## PLD3 (Phospholipase D family member 3), Canis lupus

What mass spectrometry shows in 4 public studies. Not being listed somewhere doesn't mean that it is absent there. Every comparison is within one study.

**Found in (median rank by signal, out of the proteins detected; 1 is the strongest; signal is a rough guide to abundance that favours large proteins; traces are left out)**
- cerebrospinal fluid; no. 400 of 1000 (1 study)
- mammary tumor; no. 870 of 2000 (1 study)
- endothelial colony-forming cells; no. 1600 of 7200 (1 study)

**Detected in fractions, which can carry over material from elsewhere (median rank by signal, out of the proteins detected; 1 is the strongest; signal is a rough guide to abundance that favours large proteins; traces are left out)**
- dog uterine stromal cells, extracellular vesicles; no. 220 of 2200 (1 study)